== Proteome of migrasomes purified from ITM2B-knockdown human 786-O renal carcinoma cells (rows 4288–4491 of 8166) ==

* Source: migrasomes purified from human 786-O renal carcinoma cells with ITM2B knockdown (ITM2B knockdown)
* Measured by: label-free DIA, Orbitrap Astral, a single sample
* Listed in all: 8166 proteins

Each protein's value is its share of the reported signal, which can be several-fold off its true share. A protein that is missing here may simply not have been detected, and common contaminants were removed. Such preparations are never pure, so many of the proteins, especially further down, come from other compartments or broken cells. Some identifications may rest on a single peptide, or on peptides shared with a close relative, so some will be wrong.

4288. Succinate-semialdehyde dehydrogenase, mitochondrial (ALDH5A1) [P51649]; 14 ppm, annotated in: mitochondrion
4289. Kinesin-associated protein 3 (KIFAP3) [Q92845]; 14 ppm
4290. E3 ubiquitin-protein ligase Midline-1 (MID1) [O15344]; 14 ppm, annotated in: cytoplasm and cytoskeleton
4291. Thioredoxin-like protein 4A (TXNL4A) [P83876]; 14 ppm, annotated in: nucleus
4292. Cyclin-dependent kinases regulatory subunit 2 (CKS2) [P33552]; 14 ppm
4293. A disintegrin and metalloproteinase with thrombospondin motifs 1 (ADAMTS1) [Q9UHI8]; 14 ppm, annotated in: secreted and extracellular space
4294. Coiled-coil domain-containing protein 50 (CCDC50) [Q8IVM0]; 14 ppm, annotated in: cytoplasm
4295. Geranylgeranyl transferase type-2 subunit beta (RABGGTB) [P53611]; 14 ppm
4296. Unconventional myosin-IXa (MYO9A) [B2RTY4]; 14 ppm, annotated in: membrane and cytoplasm
4297. Acyl-CoA (8-3)-desaturase (FADS1) [O60427]; 14 ppm, annotated in: endoplasmic reticulum and mitochondrion
4298. BLOC-1-related complex subunit 5 (BORCS5) [Q969J3]; 14 ppm, annotated in: lysosome
4299. Alpha-adducin (ADD1) [P35611]; 14 ppm, annotated in: cytoplasm and cytoskeleton
4300. RAD50-interacting protein 1 (RINT1) [Q6NUQ1]; 14 ppm, annotated in: cytoplasm and endoplasmic reticulum
4301. Ashwin (C2orf49) [Q9BVC5]; 14 ppm, annotated in: nucleus
4302. Hyaluronan synthase 3 (HAS3) [O00219]; 14 ppm, annotated in: cell membrane and Golgi
4303. Histone-lysine N-methyltransferase NSD2 (NSD2) [O96028]; 14 ppm, annotated in: nucleus and chromosome
4304. Neuronal growth regulator 1 (NEGR1) [Q7Z3B1]; 14 ppm, annotated in: cell membrane
4305. GPI ethanolamine phosphate transferase 3, catalytic subunit (PIGO) [Q8TEQ8]; 14 ppm, annotated in: endoplasmic reticulum
4306. Integral membrane protein GPR180 (GPR180) [Q86V85]; 14 ppm, annotated in: membrane
4307. m7GpppX diphosphatase (DCPS) [Q96C86]; 14 ppm, annotated in: cytoplasm and nucleus
4308. Dual specificity protein kinase CLK3 (CLK3) [P49761]; 14 ppm, annotated in: nucleus and cytoplasm
4309. DNA primase large subunit (PRIM2) [P49643]; 14 ppm
4310. Adenylate cyclase type 3 (ADCY3) [O60266]; 14 ppm, annotated in: cell membrane and cytoplasm
4311. Cleavage stimulation factor subunit 1 (CSTF1) [Q05048]; 14 ppm, annotated in: nucleus
4312. DnaJ homolog subfamily B member 2 (DNAJB2) [P25686]; 14 ppm, annotated in: cytoplasm and nucleus
4313. Cyclin-A2 (CCNA2) [P20248]; 14 ppm, annotated in: nucleus and cytoplasm
4314. Beta-arrestin-1 (ARRB1) [P49407]; 14 ppm, annotated in: cytoplasm and nucleus
4315. Trafficking protein particle complex subunit 8 (TRAPPC8) [Q9Y2L5]; 14 ppm, annotated in: Golgi
4316. Kinetochore protein NDC80 homolog (NDC80) [O14777]; 14 ppm, annotated in: nucleus and chromosome
4317. RNA exonuclease 4 (REXO4) [Q9GZR2]; 14 ppm, annotated in: nucleus and nucleolus
4318. Protein MANBAL (MANBAL) [Q9NQG1]; 14 ppm, annotated in: membrane
4319. Transmembrane protein 164 (TMEM164) [Q5U3C3]; 14 ppm, annotated in: membrane
4320. SWI/SNF-related matrix-associated actin-dependent regulator of chromatin subfamily E member 1 (SMARCE1) [Q969G3]; 14 ppm, annotated in: nucleus
4321. Exocyst complex component 8 (EXOC8) [Q8IYI6]; 14 ppm, annotated in: cytoplasm and perinuclear region
4322. AFG2-interacting ribosome maturation factor (AIRIM) [Q9NX04]; 14 ppm, annotated in: nucleus and cytoplasm
4323. STARD3 N-terminal-like protein (STARD3NL) [O95772]; 14 ppm, annotated in: late endosome membrane
4324. SKA complex subunit 1 (SKA1) [Q96BD8]; 14 ppm, annotated in: cytoplasm and cytoskeleton
4325. Ran-binding protein 3 (RANBP3) [Q9H6Z4]; 14 ppm, annotated in: cytoplasm and nucleus
4326. COMM domain-containing protein 9 (COMMD9) [Q9P000]; 14 ppm, annotated in: nucleus and cytoplasmic vesicle
4327. WD repeat-containing protein 41 (WDR41) [Q9HAD4]; 14 ppm, annotated in: cytoplasm
4328. Phosphatidylinositol 4,5-bisphosphate 3-kinase catalytic subunit delta isoform (PIK3CD) [O00329]; 14 ppm, annotated in: cytoplasm
4329. Lymphocyte antigen 6E (LY6E) [Q16553]; 14 ppm, annotated in: cell membrane
4330. Arf-GAP with coiled-coil, ANK repeat and PH domain-containing protein 2 (ACAP2) [Q15057]; 14 ppm, annotated in: cell membrane and endosome membrane
4331. S-phase kinase-associated protein 2 (SKP2) [Q13309]; 14 ppm, annotated in: cytoplasm and nucleus
4332. Protein O-mannosyl-transferase 1 (POMT1) [Q9Y6A1]; 14 ppm, annotated in: endoplasmic reticulum
4333. Protein kintoun (DNAAF2) [Q9NVR5]; 14 ppm, annotated in: cytoplasm and dynein axonemal particle
4334. Semaphorin-4F (SEMA4F) [O95754]; 14 ppm, annotated in: cell membrane and postsynaptic density
4335. 1-acyl-sn-glycerol-3-phosphate acyltransferase epsilon (AGPAT5) [Q9NUQ2]; 14 ppm, annotated in: endoplasmic reticulum and nucleus
4336. Probable ATP-dependent RNA helicase DDX60 (DDX60) [Q8IY21]; 14 ppm, annotated in: cytoplasm
4337. Integrator complex subunit 1 (INTS1) [Q8N201]; 14 ppm, annotated in: nucleus
4338. Deoxyguanosine kinase, mitochondrial (DGUOK) [Q16854]; 14 ppm, annotated in: mitochondrion
4339. DNA-directed RNA polymerase II subunit RPB7 (POLR2G) [P62487]; 14 ppm, annotated in: nucleus
4340. Glycogen synthase kinase-3 alpha (GSK3A) [P49840]; 14 ppm
4341. C2 domain-containing protein 5 (C2CD5) [Q86YS7]; 14 ppm, annotated in: cytoplasmic vesicle membrane and cytoplasm
4342. Acetyl-coenzyme A synthetase, cytoplasmic (ACSS2) [Q9NR19]; 14 ppm, annotated in: cytoplasm and cytosol
4343. Grancalcin (GCA) [P28676]; 14 ppm, annotated in: cytoplasm and cytoplasmic granule membrane
4344. Carboxy-terminal domain RNA polymerase II polypeptide A small phosphatase 1 (CTDSP1) [Q9GZU7]; 14 ppm, annotated in: nucleus
4345. 5-oxoprolinase (OPLAH) [O14841]; 14 ppm, annotated in: cytoplasm and cytosol
4346. Caspase-4 (CASP4) [P49662]; 14 ppm, annotated in: cytoplasm and cytosol
4347. WD repeat domain phosphoinositide-interacting protein 2 (WIPI2) [Q9Y4P8]; 14 ppm, annotated in: preautophagosomal structure membrane
4348. Nucleoporin Nup37 (NUP37) [Q8NFH4]; 14 ppm, annotated in: chromosome and centromere
4349. PHD and RING finger domain-containing protein 1 (PHRF1) [Q9P1Y6]; 14 ppm
4350. RNA-binding protein 26 (RBM26) [Q5T8P6]; 14 ppm
4351. Transmembrane protein 243 (TMEM243) [Q9BU79]; 14 ppm, annotated in: membrane
4352. Alpha-protein kinase 2 (ALPK2) [Q86TB3]; 14 ppm, annotated in: basolateral cell membrane
4353. Dynactin subunit 3 (DCTN3) [O75935]; 14 ppm, annotated in: cytoplasm and cytoskeleton
4354. PRKC apoptosis WT1 regulator protein (PAWR) [Q96IZ0]; 14 ppm, annotated in: cytoplasm and nucleus
4355. TraB domain-containing protein (TRABD) [Q9H4I3]; 14 ppm
4356. Mitochondrial tRNA methylthiotransferase CDK5RAP1 (CDK5RAP1) [Q96SZ6]; 14 ppm, annotated in: mitochondrion
4357. Carbohydrate sulfotransferase 3 (CHST3) [Q7LGC8]; 14 ppm, annotated in: Golgi
4358. Meprin A subunit alpha (MEP1A) [Q16819]; 14 ppm, annotated in: membrane
4359. Ran-binding protein 9 (RANBP9) [Q96S59]; 14 ppm, annotated in: cytoplasm and nucleus
4360. Alpha-catulin (CTNNAL1) [Q9UBT7]; 14 ppm, annotated in: cytoplasm and cytoskeleton
4361. Polyprenal reductase (SRD5A3) [Q9H8P0]; 14 ppm, annotated in: endoplasmic reticulum
4362. Inositol polyphosphate 5-phosphatase K (INPP5K) [Q9BT40]; 14 ppm, annotated in: endoplasmic reticulum and cytoplasm
4363. Semaphorin-3C (SEMA3C) [Q99985]; 14 ppm, annotated in: secreted
4364. Peptidyl-prolyl cis-trans isomerase FKBP8 (FKBP8) [Q14318]; 14 ppm, annotated in: mitochondrion
4365. Polyhomeotic-like protein 2 (PHC2) [Q8IXK0]; 14 ppm, annotated in: nucleus
4366. AP-4 complex subunit epsilon-1 (AP4E1) [Q9UPM8]; 14 ppm, annotated in: Golgi
4367. Solute carrier family 67 member A1 (SLC67A1) [Q96BI1]; 14 ppm, annotated in: apical cell membrane
4368. TP53-regulated inhibitor of apoptosis 1 (TRIAP1) [O43715]; 14 ppm, annotated in: mitochondrion
4369. Transmembrane protein 237 (TMEM237) [Q96Q45]; 14 ppm, annotated in: membrane and cell projection
4370. Anaphase-promoting complex subunit 1 (ANAPC1) [Q9H1A4]; 14 ppm
4371. Misshapen-like kinase 1 (MINK1) [Q8N4C8]; 14 ppm, annotated in: cytoplasm and postsynaptic density
4372. Band 4.1-like protein 5 (EPB41L5) [Q9HCM4]; 14 ppm, annotated in: cytoplasm and cell junction
4373. Tumor necrosis factor ligand superfamily member 10 (TNFSF10) [P50591]; 14 ppm, annotated in: cell membrane and secreted
4374. Serine/threonine-protein phosphatase 4 regulatory subunit 2 (PPP4R2) [Q9NY27]; 14 ppm, annotated in: cytoplasm and cytoskeleton
4375. Polypeptide N-acetylgalactosaminyltransferase 4 (GALNT4) [Q8N4A0]; 14 ppm, annotated in: Golgi
4376. Ragulator complex protein LAMTOR3 (LAMTOR3) [Q9UHA4]; 14 ppm, annotated in: late endosome membrane
4377. GDP-Man:Man(3)GlcNAc(2)-PP-Dol alpha-1,2-mannosyltransferase (ALG11) [Q2TAA5]; 14 ppm, annotated in: endoplasmic reticulum
4378. E3 ubiquitin-protein ligase SH3RF1 (SH3RF1) [Q7Z6J0]; 14 ppm, annotated in: cytoplasm and perinuclear region
4379. Interferon-induced protein with tetratricopeptide repeats 2 (IFIT2) [P09913]; 14 ppm, annotated in: cytoplasm and endoplasmic reticulum
4380. Nucleolar protein 3 (NOL3) [O60936]; 14 ppm, annotated in: nucleus and nucleolus
4381. Protein unc-93 homolog B1 (UNC93B1) [Q9H1C4]; 14 ppm, annotated in: endoplasmic reticulum and endosome
4382. Engulfment and cell motility protein 2 (ELMO2) [Q96JJ3]; 14 ppm, annotated in: cytoplasm and cytosol
4383. WD repeat domain phosphoinositide-interacting protein 4 (WDR45) [Q9Y484]; 14 ppm, annotated in: preautophagosomal structure and cytoplasm
4384. Death domain-associated protein 6 (DAXX) [Q9UER7]; 14 ppm, annotated in: cytoplasm and nucleus
4385. Calcium-binding and coiled-coil domain-containing protein 2 (CALCOCO2) [Q13137]; 14 ppm, annotated in: cytoplasm and perinuclear region
4386. Pleckstrin homology domain-containing family H member 3 (PLEKHH3) [Q7Z736]; 14 ppm
4387. Endothelial protein C receptor (PROCR) [Q9UNN8]; 14 ppm, annotated in: membrane
4388. LIM domain only protein 7 (LMO7) [Q8WWI1]; 14 ppm
4389. Homeobox protein cut-like 1 (CUX1) [P39880]; 14 ppm, annotated in: nucleus
4390. Protein PAXX (PAXX) [Q9BUH6]; 14 ppm, annotated in: nucleus and chromosome
4391. Girdin (CCDC88A) [Q3V6T2]; 14 ppm, annotated in: cell membrane and cytoplasm
4392. TRAF2 and NCK-interacting protein kinase (TNIK) [Q9UKE5]; 14 ppm, annotated in: nucleus and cytoplasm
4393. Ribosome quality control complex subunit TCF25 (TCF25) [Q9BQ70]; 14 ppm, annotated in: nucleus and cytoplasm
4394. Splicing factor 3A subunit 2 (SF3A2) [Q15428]; 14 ppm, annotated in: nucleus
4395. Haloacid dehalogenase-like hydrolase domain-containing protein 2 (HDHD2) [Q9H0R4]; 14 ppm
4396. Notchless protein homolog 1 (NLE1) [Q9NVX2]; 14 ppm, annotated in: nucleus and nucleolus
4397. Myelin expression factor 2 (MYEF2) [Q9P2K5]; 14 ppm, annotated in: nucleus
4398. Sterile alpha motif domain-containing protein 9 (SAMD9) [Q5K651]; 14 ppm, annotated in: cytoplasm
4399. BUB3-interacting and GLEBS motif-containing protein ZNF207 (ZNF207) [O43670]; 14 ppm, annotated in: nucleus and chromosome
4400. Signal-induced proliferation-associated 1-like protein 1 (SIPA1L1) [O43166]; 14 ppm, annotated in: cytoplasm and cytoskeleton
4401. Lon protease homolog 2, peroxisomal (LONP2) [Q86WA8]; 14 ppm, annotated in: peroxisome
4402. Arylsulfatase L (ARSL) [P51690]; 14 ppm, annotated in: Golgi
4403. Bcl-2-associated transcription factor 1 (BCLAF1) [Q9NYF8]; 14 ppm, annotated in: cytoplasm and nucleus
4404. Aldehyde dehydrogenase family 3 member B1 (ALDH3B1) [P43353]; 14 ppm, annotated in: cell membrane
4405. NudC domain-containing protein 2 (NUDCD2) [Q8WVJ2]; 14 ppm, annotated in: chromosome and centromere
4406. Ubiquitin-like protein 4A (UBL4A) [P11441]; 14 ppm, annotated in: cytoplasm and cytosol
4407. Dolichyl-phosphate beta-glucosyltransferase (ALG5) [Q9Y673]; 13 ppm, annotated in: endoplasmic reticulum
4408. RNA-binding protein 5 (RBM5) [P52756]; 13 ppm, annotated in: nucleus
4409. Mitochondrial inner membrane protease ATP23 homolog (ATP23) [Q9Y6H3]; 13 ppm
4410. U3 small nucleolar RNA-associated protein 4 homolog (UTP4) [Q969X6]; 13 ppm, annotated in: nucleus and nucleolus
4411. Retinal rod rhodopsin-sensitive cGMP 3',5'-cyclic phosphodiesterase subunit delta (PDE6D) [O43924]; 13 ppm, annotated in: cytoplasm and cytosol
4412. WD repeat-containing protein 76 (WDR76) [Q9H967]; 13 ppm
4413. F-box only protein 30 (FBXO30) [Q8TB52]; 13 ppm
4414. Inositol hexakisphosphate and diphosphoinositol-pentakisphosphate kinase 2 (PPIP5K2) [O43314]; 13 ppm, annotated in: cytoplasm and cytosol
4415. Caspase recruitment domain-containing protein 19 (CARD19) [Q96LW7]; 13 ppm, annotated in: nucleus and endoplasmic reticulum
4416. Forkhead box protein K1 (FOXK1) [P85037]; 13 ppm, annotated in: nucleus and cytoplasm
4417. PDZ domain-containing protein GIPC2 (GIPC2) [Q8TF65]; 13 ppm, annotated in: cytoplasm
4418. Catechol O-methyltransferase domain-containing protein 1 (COMTD1) [Q86VU5]; 13 ppm, annotated in: membrane
4419. NudC domain-containing protein 3 (NUDCD3) [Q8IVD9]; 13 ppm
4420. tRNA (carboxymethyluridine(34)-5-O)-methyltransferase ALKBH8 (ALKBH8) [Q96BT7]; 13 ppm, annotated in: cytoplasm and nucleus
4421. GPI alpha-1,2-mannosyltransferase 3 (PIGB) [Q92521]; 13 ppm, annotated in: endoplasmic reticulum
4422. 1-phosphatidylinositol 4,5-bisphosphate phosphodiesterase delta-3 (PLCD3) [Q8N3E9]; 13 ppm, annotated in: membrane and cytoplasm
4423. Oxysterol-binding protein-related protein 11 (OSBPL11) [Q9BXB4]; 13 ppm, annotated in: late endosome membrane and Golgi
4424. E3 ubiquitin-protein ligase RNF14 (RNF14) [Q9UBS8]; 13 ppm, annotated in: cytoplasm and nucleus
4425. Nonsense-mediated mRNA decay factor SMG5 (SMG5) [Q9UPR3]; 13 ppm, annotated in: cytoplasm and nucleus
4426. Protein DOP1B (DOP1B) [Q9Y3R5]; 13 ppm, annotated in: early endosome membrane and Golgi
4427. Geranylgeranyl pyrophosphate synthase (GGPS1) [O95749]; 13 ppm, annotated in: cytoplasm and perinuclear region
4428. U3 small nucleolar RNA-associated protein 18 homolog (UTP18) [Q9Y5J1]; 13 ppm, annotated in: nucleus and nucleolus
4429. Schlafen family member 11 (SLFN11) [Q7Z7L1]; 13 ppm, annotated in: nucleus and chromosome
4430. DCC-interacting protein 13-beta (APPL2) [Q8NEU8]; 13 ppm, annotated in: early endosome membrane and nucleus
4431. Autophagy-related protein 9A (ATG9A) [Q7Z3C6]; 13 ppm, annotated in: preautophagosomal structure membrane and cytoplasmic vesicle
4432. Tryptophan--tRNA ligase, mitochondrial (WARS2) [Q9UGM6]; 13 ppm, annotated in: mitochondrion
4433. S-adenosyl-L-methionine-dependent tRNA 4-demethylwyosine synthase TYW1 (TYW1) [Q9NV66]; 13 ppm
4434. Mitochondrial inner membrane m-AAA protease component paraplegin (SPG7) [Q9UQ90]; 13 ppm, annotated in: mitochondrion
4435. Cysteine-rich hydrophobic domain-containing protein 2 (CHIC2) [Q9UKJ5]; 13 ppm, annotated in: cell membrane and cytoplasmic vesicle
4436. Signal peptidase complex catalytic subunit SEC11C (SEC11C) [Q9BY50]; 13 ppm, annotated in: endoplasmic reticulum
4437. CCR4-NOT transcription complex subunit 3 (CNOT3) [O75175]; 13 ppm, annotated in: cytoplasm and nucleus
4438. IQ motif and SEC7 domain-containing protein 2 (IQSEC2) [Q5JU85]; 13 ppm, annotated in: cytoplasm
4439. Protein CLEC16A (CLEC16A) [Q2KHT3]; 13 ppm, annotated in: endosome membrane and lysosome
4440. Mitogen-activated protein kinase 8 (MAPK8) [P45983]; 13 ppm, annotated in: cytoplasm and nucleus
4441. Mitochondrial outer membrane protein SLC25A46 (SLC25A46) [Q96AG3]; 13 ppm, annotated in: mitochondrion
4442. General transcription factor IIF subunit 2 (GTF2F2) [P13984]; 13 ppm, annotated in: nucleus
4443. Starch-binding domain-containing protein 1 (STBD1) [O95210]; 13 ppm, annotated in: preautophagosomal structure membrane and endoplasmic reticulum
4444. Tubulin polymerization-promoting protein (TPPP) [O94811]; 13 ppm, annotated in: Golgi and cytoplasm
4445. Seipin (BSCL2) [Q96G97]; 13 ppm, annotated in: endoplasmic reticulum and lipid droplet
4446. Muskelin (MKLN1) [Q9UL63]; 13 ppm, annotated in: cytoplasm and cytosol
4447. Ankyrin repeat domain-containing protein 27 (ANKRD27) [Q96NW4]; 13 ppm, annotated in: early endosome and late endosome
4448. Transcription elongation factor 1 homolog (ELOF1) [P60002]; 13 ppm, annotated in: nucleus and chromosome
4449. DNA (cytosine-5)-methyltransferase 1 (DNMT1) [P26358]; 13 ppm, annotated in: nucleus
4450. Fibronectin type-III domain-containing protein 3A (FNDC3A) [Q9Y2H6]; 13 ppm, annotated in: Golgi
4451. Tetratricopeptide repeat protein 1 (TTC1) [Q99614]; 13 ppm
4452. Myeloid differentiation primary response protein MyD88 (MYD88) [Q99836]; 13 ppm, annotated in: cytoplasm and nucleus
4453. Protein zyg-11 homolog B (ZYG11B) [Q9C0D3]; 13 ppm, annotated in: cytoplasm
4454. Nocturnin (NOCT) [Q9UK39]; 13 ppm, annotated in: cytoplasm and nucleus
4455. Trafficking protein particle complex subunit 2 (TRAPPC2/TRAPPC2B) [P0DI81]; 13 ppm, annotated in: cytoplasm and perinuclear region
4456. Mitoferrin-2 (SLC25A28) [Q96A46]; 13 ppm, annotated in: mitochondrion
4457. 3-phosphoinositide-dependent protein kinase 1 (PDPK1) [O15530]; 13 ppm, annotated in: cytoplasm and nucleus
4458. Magnesium transporter NIPA2 (NIPA2) [Q8N8Q9]; 13 ppm, annotated in: cell membrane and early endosome
4459. Alpha-(1,6)-fucosyltransferase (FUT8) [Q9BYC5]; 13 ppm, annotated in: Golgi
4460. Probable ATP-dependent RNA helicase DDX52 (DDX52) [Q9Y2R4]; 13 ppm, annotated in: nucleus and nucleolus
4461. DNA-directed RNA polymerase II subunit RPB3 (POLR2C) [P19387]; 13 ppm, annotated in: nucleus
4462. Cytosolic carboxypeptidase 1 (AGTPBP1) [Q9UPW5]; 13 ppm, annotated in: cytoplasm and cytosol
4463. Exostosin-like 2 (EXTL2) [Q9UBQ6]; 13 ppm, annotated in: endoplasmic reticulum and secreted
4464. Divergent protein kinase domain 2A (DIPK2A) [Q8NDZ4]; 13 ppm, annotated in: cytoplasmic vesicle and copi-coated vesicle
4465. Neprilysin (MME) [P08473]; 13 ppm, annotated in: cell membrane
4466. Alpha- and gamma-adaptin-binding protein p34 (AAGAB) [Q6PD74]; 13 ppm, annotated in: cytoplasm and cytosol
4467. Mitochondrial ornithine transporter 1 (SLC25A15) [Q9Y619]; 13 ppm, annotated in: mitochondrion
4468. Elongator complex protein 4 (ELP4) [Q96EB1]; 13 ppm, annotated in: cytoplasm and nucleus
4469. Disintegrin and metalloproteinase domain-containing protein 15 (ADAM15) [Q13444]; 13 ppm, annotated in: endomembrane system and cell junction
4470. Heterogeneous nuclear ribonucleoprotein L-like (HNRNPLL) [Q8WVV9]; 13 ppm
4471. Serine/threonine-protein phosphatase 2B catalytic subunit beta isoform (PPP3CB) [P16298]; 13 ppm, annotated in: cytoplasm
4472. Tomoregulin-1 (TMEFF1) [Q8IYR6]; 13 ppm, annotated in: cell membrane
4473. Glutathione-specific gamma-glutamylcyclotransferase 2 (CHAC2) [Q8WUX2]; 13 ppm, annotated in: cytoplasm and cytosol
4474. Probable RNA-binding protein EIF1AD (EIF1AD) [Q8N9N8]; 13 ppm, annotated in: nucleus
4475. Bifunctional heparan sulfate N-deacetylase/N-sulfotransferase 2 (NDST2) [P52849]; 13 ppm, annotated in: Golgi
4476. Glycerol-3-phosphate dehydrogenase 1-like protein (GPD1L) [Q8N335]; 13 ppm, annotated in: cytoplasm
4477. tRNA (guanine(37)-N(1))-methyltransferase (TRMT5) [Q32P41]; 13 ppm, annotated in: mitochondrion and nucleus
4478. Cystathionine beta-synthase (CBS) [P35520]; 13 ppm, annotated in: cytoplasm and nucleus
4479. Kinetochore protein Nuf2 (NUF2) [Q9BZD4]; 13 ppm, annotated in: nucleus and chromosome
4480. Non-structural maintenance of chromosomes element 3 homolog (NSMCE3) [Q96MG7]; 13 ppm, annotated in: cytoplasm and nucleus
4481. Syndetin (VPS50) [Q96JG6]; 13 ppm, annotated in: recycling endosome and membrane
4482. E3 ubiquitin-protein ligase RNF149 (RNF149) [Q8NC42]; 13 ppm, annotated in: membrane
4483. Fermitin family homolog 1 (FERMT1) [Q9BQL6]; 13 ppm, annotated in: cytoplasm and cytoskeleton
4484. Beta-parvin (PARVB) [Q9HBI1]; 13 ppm, annotated in: cell junction and focal adhesion
4485. MAP/microtubule affinity-regulating kinase 4 (MARK4) [Q96L34]; 13 ppm, annotated in: cytoplasm and cytoskeleton
4486. Centrosomal protein of 97 kDa (CEP97) [Q8IW35]; 13 ppm, annotated in: cytoplasm and cytoskeleton
4487. Protein LTV1 homolog (LTV1) [Q96GA3]; 13 ppm, annotated in: cytoplasm
4488. Activating signal cointegrator 1 complex subunit 1 (ASCC1) [Q8N9N2]; 13 ppm, annotated in: nucleus
4489. E3 ubiquitin-protein ligase RNF31 (RNF31) [Q96EP0]; 13 ppm, annotated in: cytoplasm
4490. Mitofusin-2 (MFN2) [O95140]; 13 ppm, annotated in: mitochondrion
4491. Ubiquitin-conjugating enzyme E2 S (UBE2S) [Q16763]; 13 ppm